## PP_1893 (Acyl-CoA dehydrogenase, putative) in Pseudomonas putida

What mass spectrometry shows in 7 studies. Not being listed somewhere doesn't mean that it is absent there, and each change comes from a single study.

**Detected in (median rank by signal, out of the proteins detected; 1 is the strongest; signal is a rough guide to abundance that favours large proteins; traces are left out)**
cultured cells  #620 of 1800 (7 studies, 330 to 1200)

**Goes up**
fleQ deletion vs parent strain, in engineered Pseudomonas putida KT2440 strain 2162 cells: 2.2× (n=4)
acetate vs glucose as carbon source, in Pseudomonas putida KT2440 wild-type strain cultures: 7× (n=3)
24 h vs 8 h in deepwell plates, in Pseudomonas putida KT2440 engineered strain 2595: 1.9× (n=3)
48 h vs 8 h in deepwell plates, in Pseudomonas putida KT2440 engineered strain 2595: 2× (n=3)
24 h vs 8 h in tubes, in Pseudomonas putida KT2440 engineered strain 2595: 1.7× (n=3)
48 h vs 8 h in tubes, in Pseudomonas putida KT2440 engineered strain 2595: 2.1× (n=3)

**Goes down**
gacA deletion vs parent strain, in engineered Pseudomonas putida KT2440 strain 2162 cells: 2.7× (n=4)
acetate-evolved clone vs parental strain, both grown in 100 mM acetate, in genome-reduced Pseudomonas putida KT2440 SEM1.4 cells grown on acetate minimal medium: 14× (n=4)
gacA E197K and fabB L77P double mutant vs parental strain, both grown in 100 mM acetate, in genome-reduced Pseudomonas putida KT2440 SEM1.4 cells grown on acetate minimal medium: 18× (n=4)